GATC Glutamyl-tRNA(Gln) amidotransferase subunit C, mitochondrial in Sus scrofa

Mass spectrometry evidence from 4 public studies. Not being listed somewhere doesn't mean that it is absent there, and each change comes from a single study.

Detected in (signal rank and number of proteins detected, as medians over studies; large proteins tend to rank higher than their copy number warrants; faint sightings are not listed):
• pancreas — no. 2500 of 6000 (1 study)
• left ventricle — no. 2600 of 5000 (1 study)
• heart left ventricle — no. 2400 of 3500 (1 study)
• left atrium — no. 3100 of 5200 (1 study)
• right ventricle — no. 3000 of 5000 (1 study)
• right atrium — no. 3200 of 5200 (1 study)
• pancreatic ductal organoids — no. 4300 of 8300 (1 study)